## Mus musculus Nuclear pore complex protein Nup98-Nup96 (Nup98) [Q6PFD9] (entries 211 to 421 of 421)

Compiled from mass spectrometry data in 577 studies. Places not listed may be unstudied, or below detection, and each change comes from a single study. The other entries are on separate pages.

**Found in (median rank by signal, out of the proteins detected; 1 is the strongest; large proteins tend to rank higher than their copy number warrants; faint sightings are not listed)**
* inhibitory forebrain neurons; no. 1600 of 3800 (1 study)
* activated T cells; no. 1300 of 2300 (1 study)
* pancreatic islets; no. 2300 of 7200 (4 studies, 1900 to 3700)
* pancreatic cancer organoids; no. 2000 of 5100 (1 study)
* cerebellum; no. 2200 of 6000 (7 studies, 890 to 3400)
* stomach; no. 2400 of 7700 (3 studies, 1900 to 2900)
* thalamus; no. 2600 of 8800 (1 study)
* cardiac endothelial cells; no. 1300 of 2100 (1 study)
* intestine; no. 2400 of 7600 (3 studies, 1300 to 2700)
* reprogrammed hepatocytes; no. 1700 of 3800 (1 study)
* cecal submucosal edema; no. 1300 of 2100 (1 study)
* jejunum; no. 2100 of 5400 (3 studies, 1600 to 2500)
* mini-oocytes; no. 2200 of 6000 (1 study)
* oocytes; no. 1700 of 3600 (4 studies, 1100 to 2200)
* kidney glomerulus; no. 2700 of 8800 (1 study)
* CT26 cells; no. 1300 of 2100 (1 study)
* brown adipose tissue; no. 2300 of 6000 (5 studies, 2000 to 3800)
* alveolar macrophages; no. 1900 of 4000 (1 study)
* peritoneal macrophages; no. 2400 of 6800 (1 study)
* kidney tubules; no. 2300 of 6100 (2 studies, 2200 to 2400)
* C2C12 myotubes; no. 2200 of 5400 (2 studies, 1900 to 2500)
* epididymal white adipose tissue; no. 2400 of 6200 (3 studies, 2200 to 3100)
* Pfa1 embryonic fibroblasts; no. 1300 of 1900 (1 study)
* forepaw; no. 1800 of 3500 (1 study)
* thoracic aorta; no. 2700 of 7900 (1 study)
* skeletal muscle; no. 2200 of 5100 (4 studies, 1400 to 2800)
* brain; no. 2400 of 6000 (23 studies, middle half 1800 to 3200)
* kidney; no. 2400 of 5700 (19 studies, middle half 2100 to 2600)
* colon; no. 2100 of 4400 (8 studies, middle half 1800 to 2200)
* sciatic nerve; no. 2600 of 6700 (4 studies, 1200 to 3100)
* dentate gyrus; no. 2200 of 4700 (1 study)
* lens; no. 1800 of 3100 (2 studies, 1500 to 2100)
* Hoxb8-derived macrophages; no. 2300 of 5100 (2 studies, 2300 to 2400)
* oocytes and preimplantation embryos; no. 1700 of 2600 (1 study)
* gastrocnemius muscle; no. 2300 of 4700 (2 studies, 1700 to 2800)
* liver; no. 2400 of 5400 (58 studies, middle half 1700 to 2800)
* heart left ventricle; no. 2400 of 5100 (1 study)
* cecum; no. 2200 of 4200 (1 study)
* heart; no. 2300 of 4700 (15 studies, middle half 2000 to 2800)
* olfactory bulb; no. 2400 of 5200 (2 studies, 1700 to 3200)
* retina; no. 2300 of 4500 (9 studies, middle half 1800 to 2500)
* glomerulus; no. 2400 of 5100 (4 studies, 1600 to 2500)
* cardiomyocytes; no. 2600 of 5800 (2 studies, 1700 to 3400)
* dentate gyrus granule cell layer; no. 2100 of 3700 (1 study)
* prefrontal cortex; no. 2800 of 6300 (2 studies, 2700 to 2900)
* cerebral cortex; no. 2900 of 6600 (7 studies, 1500 to 3500)
* tendon; no. 2100 of 3600 (1 study)
* gonadal white adipocytes; no. 3100 of 7600 (1 study)
* cultured microglia; no. 3100 of 7000 (1 study)
* aorta; no. 2500 of 4600 (2 studies, 2300 to 2700)
* submandibular gland; no. 2300 of 3900 (1 study)
* sublingual gland; no. 2400 of 3900 (1 study)
* striatum; no. 3100 of 6500 (5 studies, 1600 to 4500)
* adipose tissue; no. 3200 of 6500 (1 study)
* hippocampus; no. 2900 of 5500 (19 studies, middle half 2300 to 3100)
* cortical cultures; no. 2800 of 4200 (1 study)
* midbrain; no. 3100 of 5100 (1 study)
* right atrium; no. 3200 of 5500 (2 studies, 3100 to 3400)
* cortico-hippocampal neurons; no. 2800 of 4000 (1 study)
* cortical cultures (Mus musculus with Human alphaherpesvirus 1); no. 2800 of 4100 (1 study)
* left ventricle; no. 3100 of 4900 (3 studies, 2600 to 3200)
* left atrium; no. 3300 of 5300 (2 studies, 3000 to 3500)
* hippocampal neurons; no. 3900 of 7300 (2 studies, 3400 to 4500)
* hypothalamus; no. 3800 of 6700 (4 studies, 3400 to 4100)
* cortex; no. 3900 of 6700 (1 study)
* right ventricle; no. 3400 of 4900 (3 studies, 2600 to 3400)

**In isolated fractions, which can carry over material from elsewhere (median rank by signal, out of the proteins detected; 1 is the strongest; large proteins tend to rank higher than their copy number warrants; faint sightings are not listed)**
* RAW264.7 cells, phagosomes; no. 70 of 2800 (1 study)
* brain, pericentric heterochromatin; no. 84 of 2800 (1 study)
* C2C12 cells, nucleus; no. 130 of 5800 (1 study)
* liver, pericentric heterochromatin; no. 100 of 2100 (1 study)
* brain, nucleus; no. 190 of 3100 (1 study)
* liver, nucleus; no. 180 of 2800 (1 study)
* pluripotent stem cells, chromatin; no. 290 of 5600 (1 study)
* embryonic stem cells, nuclear extract; no. 230 of 3200 (2 studies, 140 to 310)
* forebrain excitatory neurons, nucleus; no. 230 of 2100 (1 study)
* mesothelial cells, membranes; no. 380 of 6000 (1 study)
* small intestinal epithelial cells, membranes; no. 490 of 6400 (1 study)
* leptotene/zygotene spermatocytes, chromatin; no. 280 of 1700 (1 study)
* embryonic stem cells, nucleus; no. 500 of 4200 (3 studies, 84 to 1000)
* pachytene/diplotene/diakinesis spermatocytes, chromatin; no. 400 of 2000 (1 study)
* embryonic stem cells, chromatin; no. 530 of 3500 (5 studies, 220 to 940)
* hepatic stellate cells, membranes; no. 580 of 3900 (1 study)
* Engelbreth-Holm-Swarm sarcoma, extracellular matrix; no. 410 of 1600 (1 study)
* embryonic stem cells, mitotic chromosomes; no. 570 of 3100 (1 study)
* bone marrow-derived dendritic cells, phagosomes; no. 540 of 2300 (1 study)
* mesothelial cells, cytosol; no. 580 of 2600 (1 study)
* T-cell blasts, T-cell immunological synaptosomes; no. 770 of 3300 (1 study)
* cerebral cortex, synaptoneurosomes; no. 1300 of 8600 (1 study)
* bone marrow, membranes; no. 1300 of 8500 (1 study)
* T-cell blasts, exosomes; no. 820 of 3100 (1 study)
* embryonic stem cells, cytosol; no. 920 of 3300 (1 study)
* early differentiated embryonic stem cells, chromatin; no. 1100 of 4200 (1 study)
* stem cells, chromatin; no. 1200 of 4300 (1 study)
* C2C12 cells, cytoplasm; no. 1700 of 6900 (1 study)
* bone marrow, cytoplasm; no. 2100 of 7300 (1 study)

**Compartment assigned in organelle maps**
* nucleus, including nuclear pore complex; cortical neurons
* nuclear pore complex/nuclear; primary neurons
* nucleus; liver

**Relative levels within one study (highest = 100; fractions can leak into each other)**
* microglia 100, BV-2 cells 47, cultured microglia 21
* small intestine 100, kidney 76, large intestine 74, bone marrow 72, down to brain 46
* paw skin 100, dorsal root ganglion 92, dorsal spinal cord 58, sciatic nerve 42
* fractions of neural stem cells: nucleus 100, whole 33, cytosol 4

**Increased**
* secreted proteins in concentrated culture supernatant of mouse 9091 pancreatic cancer cells | trametinib plus nintedanib (7 days) vs untreated | 1.9-fold (n=3)
* primary B cells from mouse lymph nodes, activated in culture | LPS + IL-4 stimulation vs naive | 1.5-fold (n=3)
* primary B cells from mouse lymph nodes | activated vs naive | 1.6-fold (n=3)
* B cells purified from lymph nodes of adult C57BL/6 mice | anti-CD40 + IL-4 (40 h) vs naive | 1.6-fold (n=3)
* B cells purified from lymph nodes of adult C57BL/6 mice | anti-IgM (40 h) vs naive | 1.7-fold (n=3)
* B cells purified from lymph nodes of adult C57BL/6 mice | anti-IgM + anti-CD40 (40 h) vs naive | 1.9-fold (n=3)
* B cells purified from lymph nodes of adult C57BL/6 mice | anti-IgM + anti-CD40 + IL-4 (40 h) vs naive | 2-fold (n=3)
* B cells purified from lymph nodes of adult C57BL/6 mice | anti-IgM + IL-4 (40 h) vs naive | 1.8-fold (n=3)
* blastocysts from C57BL/6J female x PWK/PhJ male mice, cultured in vitro from 8-cell embryos vs full-grown oocytes of C57BL/6J female mice | blastocyst vs full-grown oocyte | 1.7-fold (n=2)
* mouse embryonic fibroblasts and early iPSC colonies during reprogramming with Yamanaka factors | CYLD-deficient vs wild-type, day 4 of reprogramming | 1.5-fold (n=3)
* heart tissue of mice | heterozygous Chchd10 mutant knock-in vs wild type | 1.3-fold (n=4)
* liver of C57BL/6N-background mice | Apc/Smad4 intestinal cancer cachexia vs wild-type littermates, females | 1.7-fold (n=2)
* liver of C57BL/6N-background mice | Apc/Smad4 intestinal cancer cachexia vs wild-type littermates, males | 1.5-fold (n=2)
* mouse NIH-3T3 fibroblasts | valinomycin vs vehicle | 1.6-fold (n=3)

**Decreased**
* membrane fraction of bone marrow cells from INR leukemic mice co-cultured with bone marrow endothelial cells | Compound 27 Elovl1 inhibitor (7 days) vs vehicle | 2.2-fold (n=3)
* decellularized extracellular matrix of colon from mice | DSS colitis day 38 vs healthy | 2.8-fold (n=5)
* Slc33a1 knockout KPK mouse lung cancer cells | Slc33a1 knockout with empty vector vs Slc33a1 cDNA add-back | 1.3-fold (n=3)
* oocyte-like cells (mini-oocytes) induced in culture from mouse embryonic stem cells vs fully grown oocytes collected from ovaries of mice | 4F mini-oocytes (day 21) vs in vivo fully grown oocytes | 1.6-fold (n=3)
* neocortex lysate of CD-1 mice | P0 vs E17 | 2.3-fold (n=3)
* primary hepatocytes isolated from liver of adult male C57BL/6NTac mice and 2D-cultured vs liver of adult male C57BL/6NTac mice | 24 h 2D culture of primary hepatocytes vs whole liver | 2-fold (n=8)
* primary myoblasts isolated from mouse gastrocnemius muscle and expanded in culture | ERK inhibitor (24 h) vs DMSO | 1.5-fold (n=3)

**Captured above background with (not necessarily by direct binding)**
* APEX2 proximity-labelling streptavidin pull-downs from mouse C2C12 myoblasts | Twinkle-K320E-APEX2 vs empty vector | 2.2-fold (n=3)
* anti-GR ChIP pull-downs from mouse embryonic fibroblasts | anti-GR pull-down vs IgG pull-down, in wild-type cells | quantified only in wild-type GR (n=3)
* streptavidin pull-downs of BirA*-fusion proximity labeling in mouse embryonic fibroblasts (MEFs) | BirA*-Roquin-1 pull-down vs BirA* alone | 6.7-fold (n=4)
* streptavidin pull-downs of EdU-labelled DNA-bound proteins from murine polyomavirus-infected C57 mouse embryonic fibroblasts | EdU pulse-chase (2 h) vs DMSO control with 2 h chase | 11-fold (n=5)
* EU-RNA click-chemistry pull-downs from mouse embryonic stem cells | EU-labelled vs no-EU control, 2 h of NANOG degradation | 3.4-fold (n=3)
* EU-RNA click-chemistry pull-downs from mouse embryonic stem cells | EU-labelled vs no-EU control, 6 h of NANOG degradation | 2.5-fold (n=3)
* anti-BMAL1, anti-CLOCK and control IgG chromatin pull-downs from crosslinked nuclear extracts of kidney of adult C57BL/6N mice | BMAL1 pull-down vs control IgG | 2.8-fold (n=4)
* immunoprecipitates from liver nuclear extracts of mice | anti-PER2 immunoprecipitation vs IgG control, wild-type extract | 2.8-fold (n=2)
* streptavidin pull-downs of biotinylated proteins from S-phase synchronized mouse NIH3T3 cells | MCM2-TurboID pull-down vs control | quantified only in MCM2 (n=2)
* streptavidin pull-downs of biotinylated proteins from S-phase synchronized mouse NIH3T3 cells | POLE3-TurboID pull-down vs control | quantified only in POLE3 (n=2)
* streptavidin pull-downs of biotinylated proteins from S-phase synchronized mouse NIH3T3 cells | POLE4-TurboID pull-down vs control | quantified only in POLE4 (n=2)
* anti-EED pull-downs from mouse trophoblast stem cells | EED pull-down from wild-type vs Eed knockout cells | 11-fold (n=3)
* anti-KLF5 and control IgG immunoprecipitations from mouse trophoblast stem cells | KLF5 antibody pull-down vs IgG control | quantified only in TSC KLF5 (n=3)

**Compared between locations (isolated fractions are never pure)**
* Mus musculus | brain capillary fraction vs whole brain lysate | 3.2-fold higher (n=4)
* Mus musculus | isolated brain endothelial cells vs full brain tissue | 4.5-fold higher (n=4)
* Mus musculus | GFP-positive interneurons vs GFP-negative cells, both sham | 2-fold higher (n=6)
* Mus musculus | dentate gyrus granule cells vs CA pyramidal cells | 2-fold higher (n=2)
* Mus musculus | dorsal spinal cord vs dorsal root ganglia | 1.6-fold lower (n=6)
* Mus musculus | kidney vs brain | 1.5-fold higher (n=2)
* Mus musculus | liver vs brain | 1.5-fold higher (n=2)
* Mus musculus nuclear extract | lung vs liver, ZT7 | 2.3-fold lower (n=3)
* mouse neural stem cells | nucleus vs whole cell input | 2.9-fold higher (n=4)
* mouse neural stem cells | nucleus vs cytosol | 26-fold higher (n=4)
* Mus musculus T-cell blasts | exosomes vs parental cell lysate | 2.2-fold higher (n=3)
* Mus musculus T-cell blasts | exosomes vs parental cell lysate | 8.1-fold lower (n=3)

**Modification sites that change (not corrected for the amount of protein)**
* S1027 phosphorylation (Q6PFD9): mouse 3T3-L1 adipocytes differentiated in culture | insulin (100 nM, 10 min) vs no insulin, in dexamethasone-treated cells | 1.7-fold higher (n=4)
* S1027 phosphorylation (Q6PFD9): mouse 3T3-L1 adipocytes differentiated in culture | chronic insulin vs untreated, both insulin-stimulated | 1.7-fold lower (n=4)
* S1035 phosphorylation (Q6PFD9): mouse Ba/F3 pro-B cells expressing JAK2 | JAK2 V617F vs wild-type JAK2, both untreated | 2.3-fold higher (n=4)
* S1037 phosphorylation (Q6PFD9): mouse Ba/F3 pro-B cells expressing JAK2 | JAK2 V617F vs wild-type JAK2, both untreated | 2.1-fold higher (n=4)
* S1037 phosphorylation (Q6PFD9): mouse Ba/F3 pro-B cells expressing JAK2 | EPO vs untreated, wild-type JAK2 | 3-fold higher (n=4)
* S1037 phosphorylation (Q6PFD9): mouse Ba/F3 pro-B cells expressing JAK2 | ruxolitinib and EPO vs EPO alone, wild-type JAK2 | 2.2-fold lower (n=4)
* S1037 phosphorylation (Q6PFD9): mouse embryonic stem cells (E14TG2a) differentiated towards epiblast-like cells | 30 min of epiblast-like cell induction vs untreated | 6.7-fold higher (n=4)
* S1040 phosphorylation (Q6PFD9): mouse Ba/F3 pro-B cells expressing JAK2 | EPO vs untreated, wild-type JAK2 | 2.1-fold higher (n=4)
* S1040 phosphorylation (Q6PFD9): mouse Ba/F3 pro-B cells expressing JAK2 | ruxolitinib and EPO vs EPO alone, wild-type JAK2 | 2-fold lower (n=4)
* S1059 phosphorylation (Q6PFD9): mouse 3T3-L1 adipocytes differentiated in culture | chronic insulin vs untreated, both insulin-stimulated | 2.4-fold lower (n=4)
* S1059 phosphorylation (Q6PFD9): mouse 3T3-L1 adipocytes differentiated in culture | TNF vs untreated, both insulin-stimulated | 2.2-fold lower (n=4)
* S1059 phosphorylation (Q6PFD9): ULK1/ULK2 double knockout mouse embryonic fibroblasts | HBSS starvation (1 h) vs fed DMEM, in ULK1-re-expressing cells | 2-fold higher (n=5)
* S1059 phosphorylation (Q6PFD9): ULK1/ULK2 double knockout mouse embryonic fibroblasts | human ULK1 re-expression vs vector control, both starved in HBSS | 2-fold higher (n=5)
* S1061 phosphorylation (Q6PFD9): mouse 3T3-L1 adipocytes differentiated in culture | chronic insulin vs untreated, both insulin-stimulated | 2.3-fold lower (n=4)
* S1187 phosphorylation (Q6PFD9): ULK1/ULK2 double knockout mouse embryonic fibroblasts | human ULK1 re-expression vs vector control, both starved in HBSS | 21-fold higher (n=5)
* S1770 phosphorylation (Q6PFD9): mouse mammary tumour cells with a conditional p38a (Mapk14) allele, SILAC-labelled cultures, phosphopeptide-enriched | p38a deletion (4-hydroxytamoxifen) vs ethanol vehicle | 1.5-fold higher (n=7)
* S608 phosphorylation (Q6PFD9): mouse embryonic stem cells (E14TG2a) differentiated towards epiblast-like cells | 6 h of epiblast-like cell induction vs untreated | quantified only in 6 h (n=4)
* S612 phosphorylation (Q6PFD9): mouse Ba/F3 pro-B cells expressing JAK2 | JAK2 V617F vs wild-type JAK2, both untreated | 5.1-fold higher (n=4)
* S612 phosphorylation (Q6PFD9): mouse Ba/F3 pro-B cells expressing JAK2 | EPO vs untreated, wild-type JAK2 | 2.1-fold higher (n=4)
* S612 phosphorylation (Q6PFD9): mouse embryonic stem cells (E14TG2a) differentiated towards epiblast-like cells | 1 h of epiblast-like cell induction vs untreated | 4.3-fold higher (n=4)
* S623 phosphorylation (Q6PFD9): mouse Ba/F3 pro-B cells expressing JAK2 | JAK2 V617F vs wild-type JAK2, both untreated | 3.1-fold higher (n=4)
* S623 phosphorylation (Q6PFD9): mouse Ba/F3 cells expressing FLT3-ITD with the insertion in the juxtamembrane domain | quizartinib (24 h) vs untreated | 2.6-fold lower (n=4)
* S653 phosphorylation (Q6PFD9): mouse 3T3-L1 adipocytes differentiated in culture | dexamethasone vs untreated, both insulin-stimulated | 1.8-fold higher (n=4)
* S653 phosphorylation (Q6PFD9): mouse 3T3-L1 adipocytes differentiated in culture | dexamethasone vs untreated, both unstimulated | 1.9-fold higher (n=4)
* S653 phosphorylation (Q6PFD9): mouse Ba/F3 cells expressing FLT3-ITD with the insertion in the juxtamembrane domain | quizartinib (24 h) vs untreated | 1.7-fold lower (n=4)
* S653 phosphorylation (Q6PFD9): ULK1/ULK2 double knockout mouse embryonic fibroblasts | HBSS starvation (1 h) vs fed DMEM, in ULK1-re-expressing cells | 1.6-fold higher (n=5)
* S673 phosphorylation (Q6PFD9): mouse 3T3-L1 adipocytes differentiated in culture | dexamethasone vs untreated, both insulin-stimulated | 2-fold higher (n=4)
* S673 phosphorylation (Q6PFD9): mouse 3T3-L1 adipocytes differentiated in culture | dexamethasone vs untreated, both unstimulated | 2.1-fold higher (n=4)
* S673 phosphorylation (Q6PFD9): mouse Ba/F3 pro-B cells expressing JAK2 | JAK2 V617F vs wild-type JAK2, both untreated | 3.5-fold higher (n=4)
* S673 phosphorylation (Q6PFD9): mouse Ba/F3 cells expressing FLT3-ITD with the insertion in the juxtamembrane domain | quizartinib (24 h) vs untreated | 2.1-fold lower (n=4)
* S673 phosphorylation (Q6PFD9): mouse NIH3T3 cell clones stably expressing human Erk1 | day 3 vs day 1 after plating, Erk1 R84H | 2.8-fold lower (n=3)
* S681 phosphorylation (Q6PFD9): mouse embryonic stem cells (E14TG2a) differentiated towards epiblast-like cells | 72 h of epiblast-like cell induction vs untreated | 2.6-fold higher (n=4)
* S682 phosphorylation (Q6PFD9): mouse embryonic stem cells (E14TG2a) differentiated towards epiblast-like cells | 72 h of epiblast-like cell induction vs untreated | 3.5-fold higher (n=4)
* S704 phosphorylation (Q6PFD9): ULK1/ULK2 double knockout mouse embryonic fibroblasts | human ULK1 re-expression vs vector control, both starved in HBSS | 3.4-fold higher (n=5)
* S709 phosphorylation (Q6PFD9): ULK1/ULK2 double knockout mouse embryonic fibroblasts | human ULK1 re-expression vs vector control, both starved in HBSS | 2-fold higher (n=5)
* S839 phosphorylation (Q6PFD9): ULK1/ULK2 double knockout mouse embryonic fibroblasts | HBSS starvation (1 h) vs fed DMEM, in ULK1-re-expressing cells | 1.6-fold higher (n=5)
* S888 phosphorylation (Q6PFD9): mouse Ba/F3 pro-B cells expressing JAK2 V617F | Ybx1 shRNA knockdown vs non-targeting shRNA | 1.6-fold lower (n=4)
* S997 phosphorylation (Q6PFD9): ULK1/ULK2 double knockout mouse embryonic fibroblasts | HBSS starvation (1 h) vs fed DMEM, in ULK1-re-expressing cells | 2.5-fold higher (n=5)
* T1056 phosphorylation (Q6PFD9): mouse Ba/F3 pro-B cells expressing JAK2 V617F | Ybx1 shRNA knockdown vs non-targeting shRNA | 1.8-fold higher (n=4)
* T1056 phosphorylation (Q6PFD9): Erk1-knockout, Erk2-null mouse embryonic stem cells expressing analogue-sensitive Erk2 Q103A and inducible cRAF-ErT2 | 4OHT induction of cRAF-ErT2 (2 h) vs non-induced, both with DMSO | 1.6-fold higher (n=3)
* T1069 phosphorylation (Q6PFD9): mouse embryonic stem cells (E14TG2a) differentiated towards epiblast-like cells | 1 h of epiblast-like cell induction vs untreated | 5.9-fold higher (n=4)
* T1069 phosphorylation (Q6PFD9): mouse embryonic stem cells grown in SILAC medium | etoposide (0.5 µM, 4 h) vs untreated | 1.5-fold higher (n=2)
* T1069 phosphorylation (Q6PFD9): Erk1-knockout, Erk2-null mouse embryonic stem cells expressing analogue-sensitive Erk2 Q103A and inducible cRAF-ErT2 | 4OHT induction of cRAF-ErT2 (2 h) vs non-induced, both with DMSO | 1.9-fold higher (n=3)
* T1069 phosphorylation (Q6PFD9): Erk1-knockout, Erk2-null mouse embryonic stem cells expressing analogue-sensitive Erk2 Q103A and inducible cRAF-ErT2 | 1-NM-PP1 vs DMSO pretreatment, both with 4OHT induction | 1.7-fold lower (n=3)
* T1771 phosphorylation (Q6PFD9): mouse Ba/F3 pro-B cells expressing JAK2 | JAK2 V617F vs wild-type JAK2, both untreated | quantified only in V617F untreated (n=4)
* T1771 phosphorylation (Q6PFD9): mouse Ba/F3 pro-B cells expressing JAK2 | EPO vs untreated, wild-type JAK2 | quantified only in WT EPO (n=4)
* T670 phosphorylation (Q6PFD9): 3T3-L1 adipocytes differentiated in culture from fibroblasts | insulin stimulation vs no insulin, both untreated | 1.8-fold higher (n=4)
* T670 phosphorylation (Q6PFD9): mouse 3T3-L1 adipocytes differentiated in culture | insulin (100 nM, 10 min) vs no insulin, in control cells | 2.8-fold higher (n=6)
* T670 phosphorylation (Q6PFD9): mouse 3T3-L1 adipocytes differentiated in culture | insulin (100 nM, 10 min) vs no insulin, in dexamethasone-treated cells | 2.7-fold higher (n=4)
* T670 phosphorylation (Q6PFD9): mouse 3T3-L1 adipocytes differentiated in culture | insulin (100 nM, 10 min) vs no insulin, in TNF-treated cells | 1.6-fold higher (n=4)
* T670 phosphorylation (Q6PFD9): mouse 3T3-L1 adipocytes differentiated in culture | insulin (100 nM, 10 min) vs no insulin, in MPQ-treated cells | 2.7-fold higher (n=4); this study has 4 more such comparisons
* T670 phosphorylation (Q6PFD9): mouse Ba/F3 pro-B cells expressing JAK2 | JAK2 V617F vs wild-type JAK2, both untreated | 2.2-fold higher (n=4)
* T670 phosphorylation (Q6PFD9): mouse Ba/F3 pro-B cells expressing JAK2 | EPO vs untreated, wild-type JAK2 | 2-fold higher (n=4)
* T670 phosphorylation (Q6PFD9): mouse Ba/F3 pro-B cells expressing JAK2 | ruxolitinib and EPO vs EPO alone, wild-type JAK2 | 2.6-fold lower (n=4)
* T670 phosphorylation (Q6PFD9): mouse Ba/F3 cells expressing FLT3-ITD with the insertion in the juxtamembrane domain | quizartinib (24 h) vs untreated | 1.7-fold lower (n=4)
* T670 phosphorylation (Q6PFD9): mouse embryonic stem cells (E14TG2a) differentiated towards epiblast-like cells | 5 min of epiblast-like cell induction vs untreated | 2.7-fold higher (n=4)
* T670 phosphorylation (Q6PFD9): mouse embryonic stem cells (E14TG2a) differentiated towards epiblast-like cells | 30 min of epiblast-like cell induction vs untreated | 2.4-fold higher (n=4)
* T670 phosphorylation (Q6PFD9): Erk1-knockout, Erk2-null mouse embryonic stem cells expressing analogue-sensitive Erk2 Q103A and inducible cRAF-ErT2 | 4OHT induction of cRAF-ErT2 (2 h) vs non-induced, both with DMSO | 2.2-fold higher (n=3)
* T670 phosphorylation (Q6PFD9): hippocampus of adult male C57BL/6N mice | pilocarpine-induced status epilepticus vs mock treatment, both 4 h after, diazepam given to both | 1.6-fold higher (n=4)
* T670 phosphorylation (Q6PFD9): hippocampus of adult male C57BL/6N mice | pilocarpine-induced status epilepticus vs mock treatment, 4 h, both given diazepam | 1.8-fold higher (n=4)
* T670 phosphorylation (Q6PFD9): quiescent primary lung fibroblasts from mice, grown to confluence in culture | 32 °C vs 37 °C, both in 350 mOsm/l medium | 1.6-fold lower (n=2)
* T670 phosphorylation (Q6PFD9): mouse NIH3T3 cell clones stably expressing human Erk1 | day 3 vs day 1 after plating, Erk1 R84H | 4.2-fold lower (n=3)
* T670 phosphorylation (Q6PFD9): mouse NMuMG mammary epithelial cells stably expressing the indicated construct | Fgfr2 lacking exon 18 overexpression vs GFP | quantified only in GFP control (n=4)